Iron chelation with 2,2-dipyridyl in Staphylococcus aureus USA300: proteome changes [1-230 of 461]

Wild-type Staphylococcus aureus USA300 LAC was grown for six hours in tryptic soy broth with or without 500 µM 2,2-dipyridyl. 2,2-dipyridyl is a cell-permeant chelator of ferrous iron. In S. aureus, the ferric uptake regulator Fur represses iron-acquisition genes when iron is plentiful, and that repression is lifted under iron limitation.

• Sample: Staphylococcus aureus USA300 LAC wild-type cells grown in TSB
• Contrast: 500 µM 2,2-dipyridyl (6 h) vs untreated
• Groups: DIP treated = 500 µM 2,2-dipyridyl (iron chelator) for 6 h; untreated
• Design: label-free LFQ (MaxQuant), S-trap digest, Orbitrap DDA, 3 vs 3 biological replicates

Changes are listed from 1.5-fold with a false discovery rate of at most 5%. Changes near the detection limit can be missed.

Of 1517 proteins tested, 194 were higher and 267 lower in “DIP treated” than in “untreated”.

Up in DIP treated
Iron-regulated surface determinant protein B (isdB) [Q2FHV2]: 22000x, 3/3 agree; Ornithine cyclodeaminase (SAUSA300_0119) [A0A0H2XFQ8]: 3000x, 3/3 agree; Iron-regulated surface determinant protein C (isdC) [Q2FHV0]: 52x, 3/3 agree; Iron-regulated surface determinant protein A (isdA) [Q2FHV1]: 48x, 3/3 agree; Iron compound ABC transporter, iron compound-binding protein SirA (sirA) [A0A0H2XHK0]: 36x, 3/3 agree; Ferrichrome transport ATP-binding protein fhuA (fhuA) [A0A0H2XEK5]: 26x, 3/3 agree; Staphylopine dehydrogenase CntM (SAUSA300_2412) [A0A0H2XEI2]: 17x, 3/3 agree; Ferric hydroxamate receptor (SAUSA300_1978) [A0A0H2XGM1]: 16x, 3/3 agree; Siderophore biosynthesis protein, IucC family (sbnC) [A0A0H2XF13]: 16x, 3/3 agree.
Heme oxygenase (staphylobilin-producing) 2 (isdI) [Q2FK96]: 12x, 3/3 agree; Iron compound ABC transporter, iron compound-binding protein (SAUSA300_2136) [A0A0H2XEB0]: 12x, 3/3 agree; Transferrin receptor (SAUSA300_0721) [A0A0H2XKM7]: 11x, 3/3 agree; Oligopeptide permease, peptide-binding protein (opp-1A) [A0A0H2XH66]: 10x, 3/3 agree; Nitroreductase family protein (SAUSA300_0788) [A0A0H2XFZ3]: 9.3x, 3/3 agree; Panton-Valentine leukocidin, LukF-PV (lukF-PV) [A0A0H2XFK0]: 8.6x, 3/3 agree; Competence transcription factor (comK) [A0A0H2XJ42]: 8.4x, 3/3 agree; GCN5-related N-acetyltransferase (SAUSA300_2318) [A0A0H2XFX9]: 8.2x, 3/3 agree; Citrate transporter, permease protein (SAUSA300_2552) [A0A0H2XFY5]: 7.3x, 3/3 agree.
Panton-Valentine leukocidin, LukS-PV (lukS-PV) [A0A0H2XI46]: 6.3x, 3/3 agree; Iron compound ABC transporter, iron compound-binding protein (SAUSA300_2235) [A0A0H2XFG0]: 6x, 3/3 agree; D-ornithine--citrate ligase SfnaD (SAUSA300_2140) [A0A0H2XFX5]: 5.5x, 3/3 agree; Siderophore biosynthesis protein (SAUSA300_2138) [A0A0H2XFQ5]: 5.4x, 3/3 agree; Staphopain A (SAUSA300_1890) [A0A0H2XEH7]: 5.3x, 3/3 agree; Ferredoxin--NADP reductase (SAUSA300_2319) [Q2FEC4]: 5x, 3/3 agree; Formate dehydrogenase (SAUSA300_0179) [A0A0H2XFP0]: 4.8x, 3/3 agree; Choloylglycine hydrolase family protein (SAUSA300_0269) [A0A0H2XHR9]: 4.7x, 3/3 agree; Iron-regulated surface determinant protein F (SAUSA300_2135) [A0A0H2XG52]: 4.6x, 3/3 agree.
Micrococcal nuclease (nuc) [A0A0H2XHI2]: 4.6x, 3/3 agree; Riboflavin biosynthesis protein RibBA (ribBA) [A0A0H2XH77]: 4.3x, 3/3 agree; Riboflavin synthase, alpha subunit (ribE) [A0A0H2XJ08]: 4.1x, 3/3 agree; Sulfite reductase flavoprotein (SAUSA300_2554) [A0A0H2XGT3]: 3.6x, 3/3 agree; HTH cro/C1-type domain-containing protein (SAUSA300_0373) [A0A0H2XH76]: 3x, 3/3 agree; Phenol-soluble modulin alpha 4 peptide (psmA4) [P0C817]: 2.8x, 3/3 agree; Lipoate--protein ligase (SAUSA300_0328) [A0A0H2XIN3]: 2.8x, 3/3 agree; 6,7-dimethyl-8-ribityllumazine synthase (ribH) [Q2FFX3]: 2.8x, 3/3 agree; Transaldolase (SAUSA300_1725) [A0A0H2XET4]: 2.7x, 3/3 agree.
ABC transporter, ATP-binding protein (SAUSA300_2453) [A0A0H2XHT0]: 2.7x, 3/3 agree; Bac_luciferase domain-containing protein (SAUSA300_0324) [A0A0H2XJA0]: 2.6x, 3/3 agree; FMN-dependent NADPH-azoreductase (azo1) [Q2FJ80]: 2.6x, 3/3 agree; Bcr/CflA family efflux transporter (SAUSA300_2379) [A0A0H2XFJ0]: 2.6x, 3/3 agree; Transcriptional regulator, LysR family (SAUSA300_0878) [A0A0H2XFG4]: 2.6x, 3/3 agree; Riboflavin biosynthesis protein RibD (ribD) [A0A0H2XHA4]: 2.6x, 3/3 agree; N-acetylmuramoyl-L-alanine amidase domain protein (SAUSA300_2579) [A0A0H2XI01]: 2.5x, 3/3 agree; DUF1398 domain-containing protein (SAUSA300_0349) [A0A0H2XGL5]: 2.4x, 3/3 agree; Fructose-bisphosphate aldolase class 1 (fda) [Q2FDQ4]: 2.3x, 3/3 agree.
Glycine cleavage H-protein (SAUSA300_0325) [A0A0H2XG03]: 2.3x, 3/3 agree; HTH-type transcriptional regulator SarR (sarR) [Q2FEJ8]: 2.3x, 3/3 agree; Protein-ADP-ribose hydrolase (SAUSA300_0326) [A0A0H2XG50]: 2.3x, 3/3 agree; Siderophore biosynthesis protein, IucA/IucC family (SAUSA300_0122) [A0A0H2XIH1]: 2.3x, 3/3 agree; DNA-directed RNA polymerase subunit delta (SAUSA300_2619) [A0A0H2XFB9]: 2.2x, 3/3 agree; GTP cyclohydrolase FolE2 (folE2) [Q2FJ74]: 2.2x, 3/3 agree; Hydrolase, haloacid dehalogenase-like family (SAUSA300_0544) [A0A0H2XEE1]: 2.2x, 3/3 agree; Pyrrolidone-carboxylate peptidase (pcp) [Q2FDH1]: 2.2x, 2/2 agree; Cytosolic protein (SAUSA300_0831) [A0A0H2XHL7]: 2.2x, 3/3 agree.
HTH-type transcriptional regulator rot (rot) [A0A0H2XFX7]: 2.2x, 3/3 agree; DUF2188 domain-containing protein (SAUSA300_2447) [A0A0H2XE56]: 2.1x, 3/3 agree; Alpha-acetolactate decarboxylase (budA) [A0A0H2XGE8]: 2.1x, 3/3 agree; Iron-regulated surface determinant protein H (isdH) [Q2FG07]: 2.1x, 3/3 agree; Methionine import ATP-binding protein MetN 2 (metN2) [Q2FII2]: 2x, 3/3 agree; NADH-dependent flavin oxidoreductase (SAUSA300_0859) [A0A0H2XGI5]: 2x, 3/3 agree; Uncharacterized protein SAUSA300_1302 (SAUSA300_1302) [Q2FH29]: 2x, 3/3 agree; Transcriptional regulator, TetR family (SAUSA300_2300) [A0A0H2XKE9]: 2x, 3/3 agree; Regulatory protein Spx (spxA) [A0A0H2XFF6]: 2x, 3/3 agree.
Peptide deformylase (def) [A0A0H2XIK0]: 2x, 3/3 agree; Peptidyl-tRNA hydrolase (pth) [Q2FJD9]: 2x, 3/3 agree; HTH cro/C1-type domain-containing protein (SAUSA300_1797) [A0A0H2XKH0]: 2x, 3/3 agree; Oligoendopeptidase F (pepF) [A0A0H2XIW1]: 1.9x, 3/3 agree; Transcription regulatory protein (SAUSA300_2326) [A0A0H2XGW2]: 1.9x, 3/3 agree; Coenzyme A disulfide reductase (cdr) [Q2FIA5]: 1.9x, 3/3 agree; Large ribosomal subunit protein bL36 (rpmJ) [Q2FER2]: 1.9x, 3/3 agree; ABC transporter, ATP-binding protein EcsA (SAUSA300_1786) [A0A0H2XJD3]: 1.9x, 3/3 agree; Amidohydrolase (SAUSA300_0534) [A0A0H2XE49]: 1.9x, 3/3 agree.
Transcriptional repressor, ArsR family (arsR) [A0A0H2XG84]: 1.9x, 3/3 agree; Pyruvate oxidase (cidC) [A0A0H2XGE9]: 1.9x, 3/3 agree; Gamma-aminobutyrate permease (SAUSA300_1231) [A0A0H2XDZ6]: 1.9x, 3/3 agree; Alpha-acetolactate synthase (alsS) [A0A0H2XHS9]: 1.9x, 3/3 agree; Pyridoxal phosphate homeostasis protein (SAUSA300_1082) [A0A0H2XHH8]: 1.9x, 3/3 agree; Phosphosugar-binding transcriptional regulator (SAUSA300_2271) [A0A0H2XII0]: 1.9x, 3/3 agree; Putative arsenate reductase (SAUSA300_0790) [A0A0H2XJ60]: 1.8x, 3/3 agree; Deoxynucleoside kinase family protein (SAUSA300_0541) [A0A0H2XHX5]: 1.8x, 3/3 agree; Putative membrane protein (SAUSA300_0230) [A0A0H2XIH0]: 1.8x, 3/3 agree.
DUF1806 family protein (SAUSA300_0553) [A0A0H2XJ34]: 1.8x, 3/3 agree; Pyrroline-5-carboxylate reductase (proC) [A0A0H2XGB3]: 1.8x, 3/3 agree; 7-cyano-7-deazaguanine synthase (queC) [Q2FIS8]: 1.8x, 3/3 agree; Bacillithiol biosynthesis deacetylase BshB2 (SAUSA300_0552) [A0A0H2XIE3]: 1.8x, 3/3 agree; ADP-dependent (S)-NAD(P)H-hydrate dehydratase (nnrD) [A0A0H2XDS1]: 1.8x, 3/3 agree; ComE operon protein 2 (SAUSA300_1548) [A0A0H2XFG3]: 1.8x, 3/3 agree; UPF0473 protein SAUSA300_1572 (SAUSA300_1572) [Q2FGB1]: 1.8x, 3/3 agree; Foldase protein PrsA (prsA) [Q2FFQ5]: 1.8x, 3/3 agree; 2,3,4,5-tetrahydropyridine-2,6-dicarboxylate N-acetyltransferase (dapH) [Q2FH41]: 1.8x, 3/3 agree.
6-carboxy-5,6,7,8-tetrahydropterin synthase (SAUSA300_0696) [A0A0H2XFD7]: 1.8x, 3/3 agree; HAD-superfamily hydrolase, subfamily IA, variant 1 (SAUSA300_0557) [A0A0H2XIY3]: 1.8x, 3/3 agree.

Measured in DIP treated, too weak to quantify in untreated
ParB domain-containing protein (SAUSA300_0126) [A0A0H2XI87]: 3/3 replicates; HPCH/HPAI aldolase family protein (SAUSA300_0124) [A0A0H2XHL3]: 3/3 replicates; Heme ABC transporter permease (SAUSA300_1031) [A0A0H2XI86]: 3/3 replicates; Ala_racemase_N domain-containing protein (SAUSA300_2137) [A0A0H2XIV3]: 3/3 replicates; Heme oxygenase (staphylobilin-producing) 1 (isdG) [Q2FHU5]: 3/3 replicates; D-histidine (S)-2-aminobutanoyltransferase CntL (SAUSA300_2413) [A0A0H2XHC6]: 3/3 replicates; Sortase B (srtB) [A0A0H2XI76]: 3/3 replicates; Probable heme-iron transport system permease protein IsdF (isdF) [Q2FHU7]: 3/3 replicates; Putative drug transporter (SAUSA300_0268) [A0A0H2XGE4]: 3/3 replicates; tRNA uridine(34) hydroxylase (trhO) [Q2FDH2]: 3/3 replicates; Class I SAM-dependent methyltransferase (SAUSA300_1977) [A0A0H2XJ81]: 3/3 replicates; Oligopeptide ABC transporter, ATP-binding protein (SAUSA300_2408) [A0A0H2XGH8]: 3/3 replicates; Iron-regulated surface determinant protein F (fhuB) [A0A0H2XHA5]: 3/3 replicates; Gamma-hemolysin component B (hlgB) [A0A0H2XH48]: 3/3 replicates; Type VII secretion system accessory factor EsaB (SAUSA300_0281) [A0A0H2XJU9]: 3/3 replicates; Ribonuclease HII (rnhB) [Q2FHJ4]: 3/3 replicates; UPF0358 protein SAUSA300_1012 (SAUSA300_1012) [Q2FHW8]: 3/3 replicates; Cation efflux family protein (SAUSA300_2099) [A0A0H2XEW9]: 3/3 replicates; PTS system, IIBC components (SAUSA300_0236) [A0A0H2XGK7]: 3/3 replicates.

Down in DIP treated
Putative formate dehydrogenase SAUSA300_2258 (SAUSA300_2258) [Q2FEI5]: 1200x, 3/3 agree; Succinate dehydrogenase, iron-sulfur protein (sdhB) [A0A0H2XHE6]: 53x, 3/3 agree; N-acetylmuramic acid 6-phosphate etherase (murQ) [Q2FK71]: 47x, 3/3 agree; Oxygen-dependent choline dehydrogenase (betA) [Q2FDP9]: 45x, 3/3 agree; Aldehyde-alcohol dehydrogenase (adhE) [A0A0H2XG10]: 34x, 3/3 agree; Lipoyl synthase (lipA) [Q2FIE9]: 28x, 3/3 agree; Urocanate hydratase (hutU) [A0A0H2XDW3]: 26x, 3/3 agree; Bacterial non-heme ferritin (ftnA) [Q2FFK2]: 25x, 3/3 agree; Histidine ammonia-lyase (hutH) [Q2FKP8]: 19x, 3/3 agree; Aconitate hydratase (acnA) [A0A0H2XKH5]: 16x, 3/3 agree; RpiR family transcriptional regulator (SAUSA300_0195) [A0A0H2XFS2]: 16x, 3/3 agree; Imidazolonepropionase (hutI) [Q2FEG6]: 16x, 3/3 agree; Succinate dehydrogenase, flavoprotein subunit (sdhA) [A0A0H2XHU1]: 16x, 3/3 agree; 6-phospho-N-acetylmuramidase (mupG) [A0A0H2XHV5]: 16x, 3/3 agree; ABC transporter, substrate-binding protein (SAUSA300_0231) [A0A0H2XGI8]: 15x, 3/3 agree; Catalase (katA) [Q2FH99]: 12x, 3/3 agree; DUF1641 domain-containing protein (SAUSA300_2257) [A0A0H2XKB1]: 12x, 3/3 agree; Formate acetyltransferase (pflB) [Q2FK44]: 11x, 3/3 agree; Glutamate synthase, large subunit (gltB) [A0A0H2XEH4]: 11x, 3/3 agree; 6-phosphogluconate dehydrogenase, decarboxylating (SAUSA300_0226) [A0A0H2XFB6]: 11x, 3/3 agree; Bifunctional purine biosynthesis protein PurH (purH) [Q2FI05]: 9.6x, 3/3 agree; L-lactate dehydrogenase 1 (ldh1) [Q2FK29]: 9.3x, 3/3 agree; Adenylosuccinate synthetase (purA) [A0A0H2XG07]: 9.2x, 3/3 agree; Serine protease (sspA) [A0A0H2XFC3]: 7.8x, 2/2 agree; Acyl-CoA synthetase (acsA) [A0A0H2XH26]: 7.5x, 3/3 agree.
Phosphoenolpyruvate carboxykinase (ATP) (pckA) [Q2FFV5]: 7.3x, 3/3 agree; Citrate synthase (gltA) [A0A0H2XGL1]: 7.1x, 3/3 agree; Dihydrolipoyllysine-residue succinyltransferase component of 2-oxoglutarate dehydrogenase complex (odhB) [Q2FH26]: 6.9x, 3/3 agree; DUF4352 domain-containing protein (SAUSA300_1740) [A0A0H2XGK8]: 6.7x, 3/3 agree; 2-oxoglutarate dehydrogenase E1 component (odhA) [Q2FH25]: 6.6x, 3/3 agree; 6-phospho-beta-galactosidase (lacG) [Q2FEU3]: 6.4x, 3/3 agree; Arginase (rocF) [A0A0H2XH65]: 6.2x, 3/3 agree; PTS system MurNAc-GlcNAc-specific EIIBC component (murP) [Q2FK70]: 6x, 3/3 agree; Uncharacterized protein (SAUSA300_1744) [A0A0H2XK67]: 6x, 3/3 agree; Glycine betaine aldehyde dehydrogenase (betB) [A0A0H2XH11]: 5.8x, 3/3 agree; Oxygen regulatory protein NreC (nreC) [Q2FEA6]: 5.5x, 3/3 agree; DUF1963 domain-containing protein (SAUSA300_0793) [A0A0H2XEM2]: 5.1x, 3/3 agree; Ornithine aminotransferase (rocD) [A0A0H2XIK4]: 4.8x, 3/3 agree; Alcohol dehydrogenase (adh) [Q2FJ31]: 4.8x, 3/3 agree; Cytosolic protein (SAUSA300_0421) [A0A0H2XHM9]: 4.8x, 3/3 agree; Cytosolic protein (SAUSA300_0420) [A0A0H2XKB6]: 4.7x, 3/3 agree; Phosphoribosylaminoimidazole-succinocarboxamide synthase (purC) [Q2FI12]: 4.7x, 3/3 agree; 1-pyrroline-5-carboxylate dehydrogenase (rocA) [Q2FDV3]: 4.6x, 3/3 agree; Cysteine protease (sspB) [A0A0H2XGH9]: 4.4x, 3/3 agree; N5-carboxyaminoimidazole ribonucleotide synthase (purK) [A0A0H2XEX9]: 4.4x, 3/3 agree; Aspartate carbamoyltransferase catalytic subunit (pyrB) [Q2FHN8]: 4.3x, 3/3 agree; Phosphoribosylformylglycinamidine cyclo-ligase (purM) [Q2FI07]: 4.2x, 3/3 agree; 5-oxoprolinase subunit A (pxpA) [Q2FGC1]: 4.1x, 3/3 agree; Amidophosphoribosyltransferase (purF) [A0A0H2XFY4]: 4x, 3/3 agree; Phosphoribosylglycinamide formyltransferase (purN) [A0A0H2XHN0]: 4x, 3/3 agree.
Urease accessory protein UreE (ureE) [Q2FEK2]: 4x, 3/3 agree; Phosphoribosylformylglycinamidine synthase subunit PurL (purL) [Q2FI09]: 3.9x, 3/3 agree; L-lactate permease (SAUSA300_2313) [A0A0H2XGA6]: 3.8x, 3/3 agree; N5-carboxyaminoimidazole ribonucleotide mutase (purE) [A0A0H2XKD0]: 3.8x, 3/3 agree; Nucleoside diphosphate kinase (ndk) [Q2FGX3]: 3.7x, 3/3 agree; Succinate--CoA ligase (sucD) [A0A0H2XIE1]: 3.7x, 3/3 agree; Carbamoyl phosphate synthase large chain (carB) [Q2FHN5]: 3.7x, 3/3 agree; Alanine dehydrogenase 2 (ald2) [Q2FG29]: 3.7x, 3/3 agree; Probable quinol oxidase subunit 2 (qoxA) [Q2FI17]: 3.7x, 3/3 agree; Succinate--CoA ligase [ADP-forming] subunit beta (sucC) [Q2FHJ3]: 3.6x, 3/3 agree; Phosphoribosylformylglycinamidine synthase subunit PurQ (purQ) [Q2FI10]: 3.6x, 3/3 agree; Dihydroorotase (pyrC) [A0A0H2XIA8]: 3.6x, 3/3 agree; Flavin_Reduct domain-containing protein (SAUSA300_2590) [A0A0H2XHG1]: 3.5x, 2/2 agree; DHOdehase (pyrD) [A0A0H2XFW6]: 3.5x, 3/3 agree; Acetoacetyl-CoA thiolase (SAUSA300_0225) [A0A0H2XKL6]: 3.4x, 3/3 agree; Probable quinol oxidase subunit 1 (qoxB) [Q2FI18]: 3.4x, 3/3 agree; Urease accessory protein UreG (ureG) [Q2FEK0]: 3.4x, 3/3 agree; Carbamoyl-phosphate synthase small chain (carA) [A0A0H2XIN1]: 3.3x, 3/3 agree; Glutamate dehydrogenase (gudB) [A0A0H2XHC2]: 3.2x, 3/3 agree; Organic hydroperoxide resistance protein-like (SAUSA300_0786) [Q2FIJ2]: 3.2x, 3/3 agree; Uracil transporter (pyrP) [A0A0H2XFJ8]: 3.2x, 3/3 agree; Isocitrate dehydrogenase (icd) [A0A0H2XHS2]: 3.2x, 3/3 agree; Phosphoribosylamine--glycine ligase (purD) [A0A0H2XFS4]: 3.2x, 3/3 agree; Phosphomevalonate kinase (SAUSA300_0574) [A0A0H2XEZ9]: 3.2x, 3/3 agree; Lactonase drp35 (drp35) [Q2FDH3]: 3.2x, 3/3 agree.
DUF805 domain-containing protein (SAUSA300_2289) [A0A0H2XKJ6]: 3.2x, 3/3 agree; Mevalonate kinase (mvk) [A0A0H2XHE9]: 3.1x, 3/3 agree; ATP-dependent Clp protease ATP-binding subunit ClpL (clpL) [Q2FDV8]: 3.1x, 3/3 agree; Staphylococcal respiratory response protein, SrrA (srrA) [A0A0H2XI68]: 3.1x, 3/3 agree; Dihydroxyacetone kinase, DhaL subunit (SAUSA300_0637) [A0A0H2XFB7]: 3x, 3/3 agree; N-acetylneuraminate lyase (nanA) [Q2FJU9]: 3x, 3/3 agree; Dihydroxyacetone kinase, DhaK subunit (SAUSA300_0636) [A0A0H2XGF3]: 2.9x, 3/3 agree; 4,4'-diapophytoene desaturase (4,4'-diaponeurosporene-forming) (crtN) [Q2FDU6]: 2.9x, 3/3 agree; Glutamine--fructose-6-phosphate aminotransferase [isomerizing] (glmS) [A0A0H2XFA9]: 2.9x, 3/3 agree; AcrB/AcrD/AcrF family protein (SAUSA300_2213) [A0A0H2XER4]: 2.9x, 3/3 agree; Uroporphyrinogen-III synthase (hemD) [A0A0H2XG56]: 2.9x, 3/3 agree; Orotidine 5'-phosphate decarboxylase (pyrF) [Q2FHN4]: 2.8x, 3/3 agree; Pyr_redox_2 domain-containing protein (SAUSA300_0841) [A0A0H2XK09]: 2.8x, 3/3 agree; Disulfide oxidoreductase (SAUSA300_0840) [A0A0H2XGP2]: 2.7x, 3/3 agree; Uncharacterized protein (SAUSA300_pUSA010004) [A0A0H2XKN2]: 2.7x, 3/3 agree; Putative phosphoesterase SAUSA300_0916 (SAUSA300_0916) [Q2FI62]: 2.7x, 3/3 agree; Proline dehydrogenase (putA) [A0A0H2XHP8]: 2.7x, 3/3 agree.

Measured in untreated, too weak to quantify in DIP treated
Conserved virulence factor C (cvfC) [Q2FH09]: 3/3 replicates; Coproporphyrinogen III oxidase (hemG) [A0A0H2XFK8]: 3/3 replicates; Nitrate reductase (quinone) (SAUSA300_2343) [A0A0H2XEE7]: 3/3 replicates; Urease subunit alpha (ureC) [Q2FEK3]: 3/3 replicates; L-serine dehydratase (sdaAB) [A0A0H2XGD2]: 3/3 replicates; PSP1 C-terminal domain-containing protein (SAUSA300_0462) [A0A0H2XEM8]: 3/3 replicates; Respiratory nitrate reductase, beta subunit (narH) [A0A0H2XJV6]: 3/3 replicates; Probable dual-specificity RNA methyltransferase RlmN (rlmN) [Q2FHM0]: 3/3 replicates; Nitrite reductase (nirB) [A0A0H2XHU0]: 3/3 replicates; AHS1 domain-containing protein (SAUSA300_1566) [A0A0H2XFM5]: 3/3 replicates; Peptidase, U32 family (SAUSA300_1569) [A0A0H2XFW4]: 3/3 replicates; Peptidase, U32 family (SAUSA300_1570) [A0A0H2XFF2]: 3/3 replicates; Genomic island nu Sa alpha2 (SAUSA300_2415) [A0A0H2XIA0]: 3/3 replicates; L-serine dehydratase (sdaAA) [A0A0H2XIJ0]: 3/3 replicates; Pseudouridine-5-phosphate glycosidase (psuG) [A0A0H2XJC6]: 3/3 replicates; Methylated-DNA--protein-cysteine methyltransferase (SAUSA300_2485) [A0A0H2XFW8]: 3/3 replicates; Threonylcarbamoyladenosine tRNA methylthiotransferase MtaB (SAUSA300_1536) [A0A0H2XEL8]: 3/3 replicates; 4,4'-diaponeurosporenoate glycosyltransferase (crtQ) [Q2FDU4]: 3/3 replicates; Urease subunit beta (ureB) [Q2FEK4]: 3/3 replicates; UvrABC system protein C (uvrC) [Q2FHT5]: 3/3 replicates; DUF4888 domain-containing protein (SAUSA300_1759) [A0A0H2XJY4]: 3/3 replicates; Acetyltransferase, GNAT family (SAUSA300_0441) [A0A0H2XIC5]: 3/3 replicates; Acetyltransferase, GNAT family (SAUSA300_1980) [A0A0H2XI93]: 3/3 replicates.
Tagatose 1,6-diphosphate aldolase (lacD) [Q2FEU0]: 3/3 replicates; Antigen, 67 kDa (SAUSA300_0108) [A0A0H2XHW2]: 3/3 replicates; Glutamate synthase, small subunit (gltD) [A0A0H2XIU7]: 3/3 replicates; Anaerobic ribonucleotide reductase, large subunit (nrdD) [A0A0H2XG23]: 3/3 replicates.

The increases are dominated by iron acquisition: the Isd heme-uptake system (IsdA, IsdB, IsdC and the heme oxygenases IsdG and IsdI), staphyloferrin biosynthesis and uptake proteins, ferrichrome transport, and the staphylopine metallophore enzymes CntL and CntM. The decreases include many iron-containing or iron-storage proteins, such as ferritin, aconitase, succinate dehydrogenase, catalase and nitrate reductase, which is consistent with an iron-sparing response. Some secreted virulence factors, including Panton-Valentine leukocidin and staphopain A, also rose.